## Caenorhabditis elegans ttr-20 TransThyretin-Related family domain

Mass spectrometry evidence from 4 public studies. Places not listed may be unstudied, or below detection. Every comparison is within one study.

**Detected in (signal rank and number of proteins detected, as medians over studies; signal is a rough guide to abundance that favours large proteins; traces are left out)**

whole body	no. 1100 of 5000 (2 studies, 630 to 1500)
young adult	no. 2200 of 5400 (1 study)

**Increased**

UV-B (60 mJ/cm2, 6 h) vs mock treatment — whole L1 larvae of Caenorhabditis elegans (wild type N2) — 2.4× (n=5)
UV-B (60 mJ/cm2, 6 h) vs mock treatment — whole L1 larvae of Caenorhabditis elegans lin-52(n771) mutants — 2.7× (n=5)
day 5 vs day 1 of adulthood, wild type — whole adult C. elegans worms — 2.1× (n=4)
day 15 vs day 1 of adulthood, wild type — whole adult C. elegans worms — 5× (n=4)
daf-2(e1370) vs wild type, both at day 15 of adulthood — whole adult C. elegans worms — 8.2× (n=4)